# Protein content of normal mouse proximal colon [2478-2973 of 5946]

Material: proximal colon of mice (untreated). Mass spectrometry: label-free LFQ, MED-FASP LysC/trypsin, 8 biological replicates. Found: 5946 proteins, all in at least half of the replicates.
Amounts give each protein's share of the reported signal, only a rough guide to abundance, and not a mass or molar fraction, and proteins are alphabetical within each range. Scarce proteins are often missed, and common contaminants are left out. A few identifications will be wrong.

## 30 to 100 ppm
2900026A02Rik [A0A1B0GR85]
Abcb10 [Q9JI39]
Abhd12 [Q99LR1]
Ace [P09470]
Acox3 [Q9EPL9]
Adgrg7 [Q8BM96]
Agl [F8VPN4]
Agpat4 [Q8K4X7]
Agps [Q8C0I1]
Ahctf1 [Q8CJF7]
Ahcyl1 [Q80SW1]
Alg9 [Q8VDI9]
Ano10 [Q8BH79]
Apoo [Q9DCZ4]
Aqr [Q8CFQ3]
Araf [P04627]
Arap1 [Q4LDD4]
Arfgef2 [A2A5R2]
Arfgef3 [Q3UGY8]
Arglu1 [Q3UL36]
Arhgap17 [Q3UIA2]
Arhgap31 [A6X8Z5]
Arhgap5 [P97393]
Arid1a [A2BH40]
Arpin [Q9D0A3]
Ascc3 [E9PZJ8]
Atp1b3 [P97370]
Atp5mj [P56379]
Atp6v1g1 [Q9CR51]
B4galt1 [P15535]
Bag3 [Q9JLV1]
Baiap2l2 [Q80Y61]
Bles03 [Q8VD62]
Brcc3 [P46737]
Brox [Q8K2Q7]
Bzw2 [Q91VK1]
C4b [P01029]
Carm1 [Q9WVG6]
Cbx1 [P83917]
Ccdc9 [Q8VC31]
Ccl6 [P27784]
Cct6b [Q61390]
Cd63 [P41731]
Cdc42bpg [Q80UW5]
Cdk5rap3 [Q99LM2]
Cds1 [P98191]
Cdv3 [Q4VAA2]
Cers6 [Q8C172]
Cfb [P04186]
Chkb [O55229]
Chmp2a [Q9DB34]
Chordc1 [Q9D1P4]
Chst4 [Q9R1I1]
Ckm [P07310]
Clca4b [Q3UW98]
Clic5 [Q8BXK9]
Clu [Q06890]
Cmtm4 [Q8CJ61]
Cmtr1 [Q9DBC3]
Cnn2 [Q08093]
Cnn3 [Q9DAW9]
Cnpy3 [Q9DAU1]
Cobll1 [Q3UMF0]
Commd9 [Q8K2Q0]
Cops8 [Q8VBV7]
Cox20 [Q9D7J4]
Cp [Q61147]
Cpq [Q9WVJ3]
Cps1 [Q8C196]
Cpsf2 [O35218]
Cpsf3 [Q9QXK7]
Crat [P47934]
Crkl [P47941]
Cstf1 [Q99LC2]
Ctps1 [P70698]
Cul4a [Q3TCH7]
Cwc22 [Q8C5N3]
Cybc1 [Q3TYS2]
Cyp2d22 [Q9JKY7]
Cyp4f16 [Q99N17]
Dclk1 [Q9JLM8]
Dctn4 [Q8CBY8]
Ddt [O35215]
Dhx30 [Q99PU8]
Dnttip2 [Q8R2M2]
Dock6 [Q8VDR9]
Dpt [Q9QZZ6]
Dpyd [Q8CHR6]
Dst [Q91ZU6]
Dynlrb1 [P62627]
Echdc1 [Q9D9V3]
Elac2 [Q80Y81]
Epb41 [P48193]
Erg28 [Q9ERY9]
Exoc2 [Q9D4H1]
Exoc8 [Q6PGF7]
Faah [O08914]
Faf1 [P54731]
Fam107b [Q3TGF2]
Fam114a2 [Q8VE88]
Fam98a [Q3TJZ6]
Farp1 [F8VPU2]
Fblim1 [Q71FD7]
Fbln1 [Q08879]
Fermt3 [Q8K1B8]
Fkbp15 [Q6P9Q6]
Fscn1 [Q61553]
Fxr2 [Q9WVR4]
Fxyd3 [Q61835]
Gadd45gip1 [Q9CR59]
Galns [Q571E4]
Gatad2a [Q8CHY6]
Gatad2b [Q8VHR5]
Gatd1 [Q8BFQ8]
Gcat [O88986]
Gigyf2 [Q6Y7W8]
Glrx5 [Q80Y14]
Gm20441 [G3UYJ7]
Golt1b [Q9CR60]
Gphn [Q8BUV3]
Gpx3 [P46412]
Grb7 [Q03160]
Gsta3 [P30115]
Gtf3c1 [Q8K284]
Gtpbp1 [O08582]
Gucy2c [Q3UWA6]
H2-Aa [P14434]
H2-T3 [P14432]
Herc1 [E9PZP8]
Hmbs [P22907]
Hmgb3 [O54879]
Hmox2 [O70252]
Hook1 [Q8BIL5]
Hspbp1 [Q99P31]
Ifih1 [Q8R5F7]
Igbp1 [Q61249]
Irf3 [P70671]
Irf6 [P97431]
Itga7 [Q61738]
Itih1 [Q61702]
Itm2b [O89051]
Itpk1 [Q8BYN3]
Itsn1 [Q9Z0R4]
Kcmf1 [Q80UY2]
Kif2a [P28740]
Kpna4 [O35343]
Lamp1 [P11438]
Lars2 [Q8VDC0]
Lclat1 [Q3UN02]
Lgals9 [O08573]
Lig1 [P37913]
Lrch4 [Q921G6]
Lsm8 [Q6ZWM4]
Lyn [P25911]
Lzic [Q8K3C3]
Man1a1 [P45700]
Map2k3 [O09110]
Mcat [Q8R3F5]
Mcee [Q9D1I5]
Mcfd2 [Q8K5B2]
Mgat1 [P27808]
Mindy1 [Q76LS9]
Mocs3 [A2BDX3]
Mrpl10 [Q3TBW2]
Mrpl11 [Q9CQF0]
Mrpl17 [Q9D8P4]
Mrpl3 [Q99N95]
Mrpl45 [Q9D0Q7]
Mrpl53 [Q9D1H8]
Mrps2 [Q924T2]
Mrps26 [Q80ZS3]
Mrps31 [Q61733]
Mtap [Q9CQ65]
Mtnd5 [P03921]
Mtor [Q9JLN9]
Mvd [Q99JF5]
Myo5c [E9Q1F5]
Naaladl1 [Q7M758]
Nat10 [Q8K224]
Ndufa11 [Q9D8B4]
Ndufaf2 [Q59J78]
Ndufaf3 [Q9JKL4]
Ndufb11 [O09111]
Nedd4l [Q8CFI0]
Neu1 [O35657]
Ngly1 [Q9JI78]
Nif3l1 [Q9EQ80]
Nmi [O35309]
Nolc1 [E9Q5C9]
Nudt2 [P56380]
Nup153 [E9Q3G8]
Nup50 [Q9JIH2]
Oga [Q9EQQ9]
Opa3 [Q505D7]
Ormdl2 [Q9CQZ0]
Oxsm [Q9D404]
Pak1 [O88643]
Pam16 [Q9CQV1]
Papln [Q9EPX2]
Pbld2 [Q9CXN7]
Pcmt1 [P23506]
Pcnp [Q6P8I4]
Pcyox1l [Q8C7K6]
Pcyt1a [P49586]
Pcyt2 [Q922E4]
Pde5a [Q8CG03]
Pdhx [Q8BKZ9]
Pdk2 [Q9JK42]
Pds5b [Q4VA53]
Pi4ka [E9Q3L2]
Pkn2 [Q8BWW9]
Plbd2 [Q3TCN2]
Poldip2 [Q91VA6]
Ppm1b [P36993]
Ppp1cc [P63087]
Ppp1r12c [Q3UMT1]
Ppp1r14a [Q91VC7]
Ppp6r1 [Q7TSI3]
Praf2 [Q9JIG8]
Prcp [Q7TMR0]
Prpf3 [Q922U1]
Prpf31 [Q8CCF0]
Prpf38b [Q80SY5]
Psmg2 [Q9EST4]
Ptpmt1 [Q66GT5]
Ptpn11 [P35235]
Ptpn6 [P29351]
Ptprf [A2A8L5]
Ptprk [P35822]
Pum2 [Q80U58]
Rab3gap2 [Q8BMG7]
Rab4a [P56371]
Rab4b [Q91ZR1]
Rabgap1 [A2AWA9]
Rbbp9 [O88851]
Rbm42 [Q91V81]
Rdh13 [Q8CEE7]
Rela [Q04207]
Rep15 [Q9D7T1]
Retreg3 [Q9CQV4]
Rhoc [Q62159]
Rhpn2 [Q8BWR8]
Ripk3 [Q9QZL0]
Rnmt [Q9D0L8]
Rock1 [P70335]
Rp2 [Q9EPK2]
Rpl37 [Q9D823]
RtcA [Q9D7H3]
Rusf1 [Q91W34]
S100a4 [P07091]
Sardh [Q99LB7]
Sbf1 [Q6ZPE2]
Scgn [Q91WD9]
Sco1 [Q5SUC9]
Sco2 [Q8VCL2]
Sdr39u1 [Q5M8N4]
Sdsl [Q8R238]
Sec62 [Q8BU14]
Selenos [Q9BCZ4]
Setd3 [Q91WC0]
Sf3b6 [P59708]
Sh3bgrl [Q9JJU8]
Sh3bgrl2 [Q8BG73]
Sh3glb1 [Q9JK48]
Shpk [Q9D5J6]
Sin3a [Q60520]
Sirt2 [Q8VDQ8]
Slc12a9 [Q99MR3]
Slc1a4 [O35874]
Slc26a3 [Q9WVC8]
Slc2a1 [P17809]
Sltm [Q8CH25]
Smad2 [Q62432]
Smap1 [Q91VZ6]
Smc2 [Q8CG48]
Smpdl3a [P70158]
Smug1 [Q6P5C5]
Snrpb2 [Q9CQI7]
Sod3 [O09164]
Sorbs3 [Q9R1Z8]
Spint1 [Q9R097]
Spint2 [Q9WU03]
Spryd4 [Q91WK1]
Srp14 [P16254]
Srrm1 [Q52KI8]
St6gal1 [Q64685]
Stag2 [O35638]
Stat6 [P52633]
Steap3 [Q8CI59]
Stk39 [Q9Z1W9]
Stom [P54116]
Strbp [Q91WM1]
Strn3 [Q9ERG2]
Stx4 [P70452]
Stx8 [O88983]
Sub1 [P11031]
Sult2b1 [O35400]
Sun1 [Q9D666]
Sun2 [Q8BJS4]
Svil [Q8K4L3]
Syk [P48025]
Synpo [Q8CC35]
Taco1 [Q8K0Z7]
Taf15 [Q8BQ46]
Taok3 [Q8BYC6]
Tap2 [P36371]
Tax1bp3 [Q9DBG9]
Tbc1d15 [Q9CXF4]
Tbc1d17 [Q8BYH7]
Tbc1d8b [A3KGB4]
Tbc1d9b [Q5SVR0]
Tcirg1 [Q9JHF5]
Tcof1 [O08784]
Thbd [P15306]
Thnsl2 [Q80W22]
Thumpd1 [Q99J36]
Thumpd3 [P97770]
Tial1 [P70318]
Timm17b [Q9Z0V7]
Tmem126a [Q9D8Y1]
Tmem238 [A9JSM3]
Tmx2 [Q9D710]
Tnfaip8 [Q921Z5]
Tns2 [Q8CGB6]
Tomm34 [Q9CYG7]
Tomm5 [B1AXP6]
Tor1aip1 [Q921T2]
Tpmt [O55060]
Tppp [Q7TQD2]
Trabd [Q99JY4]
Trappc12 [Q8K2L8]
Trappc5 [Q9CQA1]
Trappc8 [A0A286YCX6]
Trim2 [Q9ESN6]
Trim31 [Q8R0K2]
Trnt1 [Q8K1J6]
Tsnax [Q9QZE7]
Uaca [Q8CGB3]
Uba5 [Q8VE47]
Uba6 [Q8C7R4]
Ube4a [E9Q735]
Ubl4a [P21126]
Ubr5 [Q80TP3]
Ubtf [P25976]
Vkorc1l1 [Q6TEK5]
Vmp1 [Q99KU0]
Vps28 [Q9D1C8]
Vps35l [Q8BWQ6]
Wasl [Q91YD9]
Wdr13 [Q91V09]
Wdr82 [Q8BFQ4]
Xab2 [Q9DCD2]
Xrcc5 [P27641]
Xrcc6 [P23475]
Yars2 [Q8BYL4]
Yipf4 [Q8C407]
Yipf5 [Q9EQQ2]
Zbtb7a [O88939]
Zc3h18 [Q0P678]
Zdhhc13 [Q9CWU2]
Zfpl1 [Q9DB43]

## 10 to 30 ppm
Aak1 [Q3UHJ0]
Abcf2 [Q99LE6]
Acap2 [Q6ZQK5]
Actl6a [Q9Z2N8]
Ada [P03958]
Adipoq [Q60994]
Ak1 [Q9R0Y5]
Alg5 [Q9DB25]
Ankrd50 [F7BE84]
Aqp4 [P55088]
Arhgef7 [Q9ES28]
Atg4b [Q8BGE6]
Atp6v1d [P57746]
Atxn10 [P28658]
Bche [Q03311]
Bri3bp [Q8BXV2]
Casd1 [Q7TN73]
Cbx5 [Q61686]
Cdkn2aip [Q8BI72]
Cfl2 [P45591]
Chmp3 [Q9CQ10]
Clcn2 [Q9R0A1]
Cpe [Q00493]
Cpsf7 [Q8BTV2]
Crot [Q9DC50]
Crybg2 [A0A2I3BQG2]
Ctnnbl1 [Q9CWL8]
Ctss [O70370]
D8Ertd738e [Q8R1F0]
Dctn6 [Q9WUB4]
Derl1 [Q99J56]
Dhfr [P00375]
Dhx36 [Q8VHK9]
Dis3 [Q9CSH3]
Dnajb1 [Q9QYJ3]
Dnajb6 [O54946]
Dusp3 [Q9D7X3]
Ears2 [Q9CXJ1]
Ece1 [Q4PZA2]
Elmo1 [Q8BPU7]
Entpd1 [P55772]
Eny2 [Q9JIX0]
Erbb2 [P70424]
Fhod1 [Q6P9Q4]
Galnt1 [O08912]
Gbe1 [Q9D6Y9]
Gdpgp1 [Q3TLS3]
Ggh [Q9Z0L8]
Gimap4 [Q99JY3]
Git1 [Q68FF6]
Gosr1 [O88630]
Gtpbp4 [Q99ME9]
Higd1a [Q9JLR9]
Hkdc1 [Q91W97]
Hnf4a [P49698]
Ifi35 [Q9D8C4]
Inppl1 [Q6P549]
Ints5 [Q8CHT3]
Itgav [P43406]
Itpr2 [Q9Z329]
Itprid2 [Q922B9]
Ivns1abp [Q920Q8]
Lama3 [Q61789]
Lancl2 [Q9JJK2]
Lrrc40 [Q9CRC8]
Lsm2 [O35900]
Mars2 [Q499X9]
Mbnl2 [Q8C181]
Mcts1 [Q9DB27]
Mdp1 [Q9D967]
Mgat4a [Q812G0]
Mmaa [Q8C7H1]
Mrc1 [Q61830]
Mrpl13 [Q9D1P0]
Mrpl2 [Q9D773]
Mrps5 [Q99N87]
Nae1 [Q8VBW6]
Ncoa5 [Q91W39]
Nelfb [Q8C4Y3]
Nisch [Q80TM9]
Nsa2 [Q9CR47]
Nup188 [Q6ZQH8]
Pgap1 [Q3UUQ7]
Pgghg [Q8BP56]
Phf5a [P83870]
Pip4k2c [Q91XU3]
Pkp1 [P97350]
Plekha5 [E9Q6H8]
Plg [P20918]
Pllp [Q9DCU2]
Pofut1 [Q91ZW2]
Ppip5k2 [Q6ZQB6]
Prom1 [O54990]
Psme4 [Q5SSW2]
Ptprc [P06800]
Pycr1 [Q922W5]
Pygl [Q9ET01]
Rabep2 [Q91WG2]
Rabl6 [Q5U3K5]
Ranbp3 [Q9CT10]
Reep6 [Q9JM62]
Reg3b [P35230]
Rhot1 [Q8BG51]
Rprd1b [Q9CSU0]
Scyl3 [Q9DBQ7]
Sf3a2 [Q62203]
Sgta [Q8BJU0]
Sh3gl1 [Q62419]
Slc25a15 [Q9WVD5]
Smad4 [P97471]
Smchd1 [Q6P5D8]
Smpd2 [O70572]
Smpd4 [Q6ZPR5]
Sorl1 [O88307]
Stk3 [Q9JI10]
Stk38 [Q91VJ4]
Stk4 [Q9JI11]
Supv3l1 [Q80YD1]
Syngr2 [O55101]
Synj1 [Q8CHC4]
Thoc2 [B1AZI6]
Timm8b [P62077]
Tmem11 [Q8BK08]
Trim16 [Q99PP9]
Txn2 [P97493]
Uchl1 [Q9R0P9]
Ufd1 [P70362]
Usp19 [Q3UJD6]
Usp39 [Q3TIX9]
Vps26b [Q8C0E2]
Vps53 [Q8CCB4]
Vrk1 [Q80X41]
Wdr11 [Q8K1X1]
Wdr77 [Q99J09]
Yes1 [Q04736]